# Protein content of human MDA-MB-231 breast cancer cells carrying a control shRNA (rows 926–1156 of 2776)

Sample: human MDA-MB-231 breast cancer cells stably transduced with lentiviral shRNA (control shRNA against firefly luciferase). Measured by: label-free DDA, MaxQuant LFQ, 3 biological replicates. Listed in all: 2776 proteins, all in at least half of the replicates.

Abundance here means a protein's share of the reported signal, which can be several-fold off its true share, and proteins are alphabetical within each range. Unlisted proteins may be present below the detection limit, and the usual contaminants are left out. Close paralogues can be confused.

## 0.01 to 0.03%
- 3-ketoacyl-CoA thiolase, mitochondrial (ACAA2)
- Acyl-coenzyme A thioesterase 9, mitochondrial (ACOT9)
- Double-stranded RNA-specific adenosine deaminase (ADAR)
- AH receptor-interacting protein (AIP)
- Adenylate kinase 4, mitochondrial (AK4)
- Fructose-bisphosphate aldolase C (ALDOC)
- Acidic leucine-rich nuclear phosphoprotein 32 family member A (ANP32A)
- PRA1 family protein 3 (ARL6IP5)
- Copper transport protein ATOX1 (ATOX1)
- ATP synthase F(1) complex subunit gamma, mitochondrial (ATP5F1C)
- ATP synthase peripheral stalk subunit d, mitochondrial (ATP5PD)
- Large proline-rich protein BAG6 (BAG6)
- Ribosome biogenesis protein BRX1 homolog (BRIX1)
- Cysteine--tRNA ligase, cytoplasmic (CARS1)
- CD2-associated protein (CD2AP)
- Protein CDV3 homolog (CDV3)
- Calcium homeostasis endoplasmic reticulum protein (CHERP)
- Creatine kinase B-type (CKB)
- Protein canopy homolog 2 (CNPY2)
- Cytochrome c oxidase subunit 5A, mitochondrial (COX5A)
- Cysteine and glycine-rich protein 2 (CSRP2)
- C-terminal-binding protein 2 (CTBP2)
- Cytochrome b5 type B (CYB5B)
- NADH-cytochrome b5 reductase 1 (CYB5R1)
- Cytoplasmic FMR1-interacting protein 1 (CYFIP1)
- Drebrin (DBN1)
- Dynactin subunit 1 (DCTN1)
- D-dopachrome decarboxylase (DDT/DDTL)
- DnaJ homolog subfamily B member 11 (DNAJB11)
- DnaJ homolog subfamily C member 9 (DNAJC9)
- Dystonin (DST)
- Cytoplasmic dynein 1 intermediate chain 2 (DYNC1I2)
- Cytoplasmic dynein 1 light intermediate chain 1 (DYNC1LI1)
- Dynein light chain roadblock-type 1 (DYNLRB1/DYNLRB2)
- Endothelin-converting enzyme 1 (ECE1)
- Early endosome antigen 1 (EEA1)
- EF-hand domain-containing protein D2 (EFHD2)
- Eukaryotic translation initiation factor 3 subunit J (EIF3J)
- Eukaryotic translation initiation factor 4E (EIF4E)
- Emerin (EMD)
- Gamma-enolase (ENO2)
- Erlin-2 (ERLIN2)
- S-formylglutathione hydrolase (ESD)
- Eukaryotic peptide chain release factor subunit 1 (ETF1)
- Acyl-CoA 6-desaturase (FADS2)
- Protein FAM3C (FAM3C)
- Peptidyl-prolyl cis-trans isomerase FKBP2 (FKBP2)
- Flotillin-1 (FLOT1)
- Flotillin-2 (FLOT2)
- pre-rRNA 2'-O-ribose RNA methyltransferase FTSJ3 (FTSJ3)
- Far upstream element-binding protein 3 (FUBP3)
- ATPase GET3 (GET3)
- PDZ domain-containing protein GIPC1 (GIPC1)
- Guanine nucleotide-binding protein G(s) subunit alpha isoforms short (GNAS)
- G-rich sequence factor 1 (GRSF1)
- Glutamate-rich WD repeat-containing protein 1 (GRWD1)
- Glutathione S-transferase kappa 1 (GSTK1)
- Beta-hexosaminidase subunit beta (HEXB)
- Signal peptide peptidase (HM13)
- Heme oxygenase 2 (HMOX2)
- Heterogeneous nuclear ribonucleoprotein H2 (HNRNPH2)
- Hydroxysteroid dehydrogenase-like protein 2 (HSDL2)
- Isocitrate dehydrogenase [NAD] subunit beta, mitochondrial (IDH3B)
- Kinesin-like protein KIFC1 (KIFC1)
- Low-density lipoprotein receptor (LDLR)
- U6 snRNA-associated Sm-like protein LSm3 (LSM3)
- U6 snRNA-associated Sm-like protein LSm4 (LSM4)
- Microtubule-associated protein 1 light chain 3 beta (MAP1LC3B/MAP1LC3B2/MAP1LC3A)
- Microsomal glutathione S-transferase 1 (MGST1)
- Major vault protein (MVP)
- Nucleosome assembly protein 1-like 4 (NAP1L4)
- NADH-ubiquinone oxidoreductase 75 kDa subunit, mitochondrial (NDUFS1)
- NPC intracellular cholesterol transporter 2 (NPC2)
- Nuclear pore complex protein Nup153 (NUP153)
- Nuclear pore complex protein Nup214 (NUP214)
- Nuclear pore complex protein Nup98-Nup96 (NUP98)
- Nuclear transport factor 2 (NUTF2)
- Serine/threonine-protein kinase OSR1 (OXSR1)
- Prolyl 4-hydroxylase subunit alpha-1 (P4HA1)
- Programmed cell death protein 6 (PDCD6)
- Astrocytic phosphoprotein PEA-15 (PEA15)
- Membrane-associated progesterone receptor component 1 (PGRMC1)
- PHD finger-like domain-containing protein 5A (PHF5A)
- Multifunctional procollagen lysine hydroxylase and glycosyltransferase LH3 (PLOD3)
- Inorganic pyrophosphatase 2, mitochondrial (PPA2)
- Serine/threonine-protein phosphatase 2A 56 kDa regulatory subunit delta isoform (PPP2R5D)
- U4/U6 small nuclear ribonucleoprotein Prp3 (PRPF3)
- Protein PRRC2C (PRRC2C)
- Phosphoserine aminotransferase (PSAT1)
- Proteasome subunit alpha type-3 (PSMA3)
- 26S proteasome non-ATPase regulatory subunit 5 (PSMD5)
- Ras-related protein Rab-21 (RAB21)
- Ras-related protein Rab-2A (RAB2A)
- Ras-related protein Rab-8A (RAB8A)
- Ran-specific GTPase-activating protein (RANBP1)
- Ribonucleoprotein PTB-binding 1 (RAVER1)
- Large ribosomal subunit protein eL28 (RPL28)
- Ribosomal protein eL42-like (RPL36AL/RPL36A)
- Small ribosomal subunit protein uS12 (RPS23)
- RNA transcription, translation and transport factor protein (RTRAF)
- Deoxynucleoside triphosphate triphosphohydrolase SAMHD1 (SAMHD1)
- Spliceosome associated factor 3, U4/U6 recycling protein (SART3)
- Saccharopine dehydrogenase-like oxidoreductase (SCCPDH)
- Serpin B6 (SERPINB6)
- Small glutamine-rich tetratricopeptide repeat-containing protein alpha (SGTA)
- Monocarboxylate transporter 4 (SLC16A3)
- SWI/SNF complex subunit SMARCC1 (SMARCC1)
- Small nuclear ribonucleoprotein Sm D1 (SNRPD1)
- Small nuclear ribonucleoprotein G (SNRPG/SNRPGP15)
- Signal peptidase complex subunit 1 (SPCS1)
- Signal recognition particle subunit SRP54 (SRP54)
- Signal recognition particle subunit SRP68 (SRP68)
- Signal recognition particle receptor subunit beta (SRPRB)
- Serine/arginine-rich splicing factor 10 (SRSF10/SRSF12)
- Transcription elongation factor SPT6 (SUPT6H)
- Surfeit locus protein 4 (SURF4)
- Transmembrane 9 superfamily member 3 (TM9SF3)
- Transmembrane emp24 domain-containing protein 2 (TMED2)
- Mitochondrial import receptor subunit TOM40 homolog (TOMM40)
- Torsin-1A-interacting protein 1 (TOR1AIP1)
- Thioredoxin domain-containing protein 12 (TXNDC12)
- Ubiquitin-conjugating enzyme E2 D2 (UBE2D2/UBE2D3)
- Cytochrome b-c1 complex subunit Rieske, mitochondrial (UQCRFS1/UQCRFS1P1)
- Cytochrome b-c1 complex subunit 6, mitochondrial (UQCRH)
- Vesicle-associated membrane protein-associated protein B/C (VAPB)
- Exportin-5 (XPO5)
- 14-3-3 protein gamma (YWHAG)
- Zinc finger protein 185 (ZNF185)
- BUB3-interacting and GLEBS motif-containing protein ZNF207 (ZNF207)

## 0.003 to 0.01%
- Adenosine kinase (ADK)
- Adenylosuccinate lyase (ADSL)
- Activator of 90 kDa heat shock protein ATPase homolog 1 (AHSA1)
- Apoptosis-inducing factor 1, mitochondrial (AIFM1)
- Rho guanine nucleotide exchange factor 1 (ARHGEF1)
- Actin-related protein 2/3 complex subunit 5 (ARPC5)
- ATP synthase F(1) complex subunit delta, mitochondrial (ATP5F1D)
- Tyrosine-protein kinase receptor UFO (AXL)
- Chromobox protein homolog 1 (CBX1)
- Coiled-coil domain-containing protein 124 (CCDC124)
- Complement decay-accelerating factor (CD55)
- Calcineurin B homologous protein 1 (CHP1)
- CAP-Gly domain-containing linker protein 2 (CLIP2)
- ATP-dependent clpX-like chaperone, mitochondrial (CLPX)
- Clathrin light chain A (CLTA)
- CCHC-type zinc finger nucleic acid binding protein (CNBP)
- COP9 signalosome complex subunit 2 (COPS2)
- Casein kinase II subunit alpha' (CSNK2A2)
- Cleavage stimulation factor subunit 2 (CSTF2)
- Catenin beta-1 (CTNNB1)
- Dipeptidyl peptidase 1 (CTSC)
- CYFIP-related Rac1 interactor B (CYRIB)
- Dolichyl-diphosphooligosaccharide--protein glycosyltransferase subunit DAD1 (DAD1)
- ATP-dependent RNA helicase DDX24 (DDX24)
- ATP-dependent RNA helicase DDX42 (DDX42)
- Probable ATP-dependent RNA helicase DDX47 (DDX47)
- DnaJ homolog subfamily B member 6 (DNAJB6)
- Dynein light chain 1, cytoplasmic (DYNLL1)
- Proteasome adapter and scaffold protein ECM29 (ECPAS)
- Eukaryotic translation initiation factor 2A (EIF2A)
- Zinc phosphodiesterase ELAC protein 2 (ELAC2)
- Constitutive coactivator of PPAR-gamma-like protein 1 (FAM120A)
- Phenylalanine--tRNA ligase alpha subunit (FARSA)
- Protein flightless-1 homolog (FLII)
- Glutathione synthetase (GSS)
- Host cell factor 1 (HCFC1)
- HEAT repeat-containing protein 1 (HEATR1)
- 3-hydroxyisobutyrate dehydrogenase, mitochondrial (HIBADH)
- Very-long-chain 3-oxoacyl-CoA reductase (HSD17B12)
- Cation-independent mannose-6-phosphate receptor (IGF2R)
- Insulin-like growth factor-binding protein 7 (IGFBP7)
- Inositol 1,4,5-trisphosphate-gated calcium channel ITPR3 (ITPR3)
- KRR1 small subunit processome component homolog (KRR1)
- Delta(14)-sterol reductase LBR (LBR)
- Galectin-3-binding protein (LGALS3BP)
- Leucine-rich repeat-containing protein 47 (LRRC47)
- Mitochondrial antiviral-signaling protein (MAVS)
- Double-strand break repair protein MRE11 (MRE11)
- DNA mismatch repair protein Msh2 (MSH2)
- Condensin complex subunit 3 (NCAPG)
- Condensin complex subunit 2 (NCAPH)
- NADH dehydrogenase [ubiquinone] 1 alpha subcomplex subunit 8 (NDUFA8)
- MKI67 FHA domain-interacting nucleolar phosphoprotein (NIFK)
- BOS complex subunit NOMO1 (NOMO1/NOMO3/NOMO2)
- Neuroplastin (NPTN)
- Vesicle-fusing ATPase (NSF)
- NudC domain-containing protein 1 (NUDCD1)
- ADP-sugar pyrophosphatase (NUDT5)
- Nuclear pore complex protein Nup205 (NUP205)
- Oxysterol-binding protein-related protein 8 (OSBPL8)
- Ubiquitin thioesterase OTUB1 (OTUB1)
- Protein kinase C and casein kinase substrate in neurons protein 2 (PACSIN2)
- Protein-L-isoaspartate(D-aspartate) O-methyltransferase (PCMT1)
- Phosphoribosylformylglycinamidine synthase (PFAS)
- Phosphatidylinositol transfer protein beta isoform (PITPNB)
- Podocalyxin (PODXL)
- Protein O-glucosyltransferase 3 (POGLUT3)
- Serine/threonine-protein phosphatase PP1-alpha catalytic subunit (PPP1CA)
- Protein PRR14L (PRR14L)
- Proteasome subunit alpha type-2 (PSMA2)
- Proteasome subunit alpha type-4 (PSMA4)
- 26S proteasome non-ATPase regulatory subunit 14 (PSMD14)
- 26S proteasome non-ATPase regulatory subunit 7 (PSMD7)
- 26S proteasome non-ATPase regulatory subunit 8 (PSMD8)
- Parathymosin (PTMS)
- Pumilio homolog 3 (PUM3)
- Ras-related protein Rab-18 (RAB18)
- Radixin (RDX)
- Replication factor C subunit 4 (RFC4)
- Rho-related GTP-binding protein RhoG (RHOG)
- E3 ubiquitin-protein ligase RNF213 (RNF213)
- Replication protein A 14 kDa subunit (RPA3)
- Regulation of nuclear pre-mRNA domain-containing protein 1B (RPRD1B)
- Small ribosomal subunit protein uS14 (RPS29)
- Ribosome biogenesis regulatory protein homolog (RRS1)
- Translocation protein SEC63 homolog (SEC63)
- Splicing factor 3A subunit 2 (SF3A2)
- Sideroflexin-1 (SFXN1)
- WD40 repeat-containing protein SMU1 (SMU1)
- Sorting nexin-3 (SNX3)
- Protein SGT1 homolog (SUGT1)
- Translation machinery-associated protein 7 (TMA7/TMA7B)
- Transmembrane protein 33 (TMEM33)
- Protein disulfide-isomerase TMX3 (TMX3)
- Cdc42-interacting protein 4 (TRIP10)
- tRNA methyltransferase 10 homolog C (TRMT10C)
- Translin (TSN)
- Ubiquitin-associated protein 2-like (UBAP2L)
- Nucleolar transcription factor 1 (UBTF)
- Vacuolar protein sorting-associated protein 4B (VPS4B)
- Serine/threonine-protein kinase VRK1 (VRK1)
- Transcriptional coactivator YAP1 (YAP1)